## Canis lupus YIPF3 (Yip1 domain family member 3)

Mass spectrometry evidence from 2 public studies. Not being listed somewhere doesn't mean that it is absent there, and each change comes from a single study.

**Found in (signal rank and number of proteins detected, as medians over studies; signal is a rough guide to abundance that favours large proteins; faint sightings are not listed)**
• endothelial colony-forming cells	rank 4800 of 7200 (1 study)

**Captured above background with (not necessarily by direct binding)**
• claudin 1 pull-down vs GFP alone [anti-GFP pull-downs from MDCK-C7 cells expressing tagged human claudins or GFP]: 4.2-fold (n=4)
• claudin 12 pull-down vs GFP alone [anti-GFP pull-downs from MDCK-C7 cells expressing tagged human claudins or GFP]: 3-fold (n=4)
• claudin 15 pull-down vs GFP alone [anti-GFP pull-downs from MDCK-C7 cells expressing tagged human claudins or GFP]: 3.4-fold (n=4)
• claudin 18.1 pull-down vs GFP alone [anti-GFP pull-downs from MDCK-C7 cells expressing tagged human claudins or GFP]: 2.6-fold (n=4); this study has 2 more such comparisons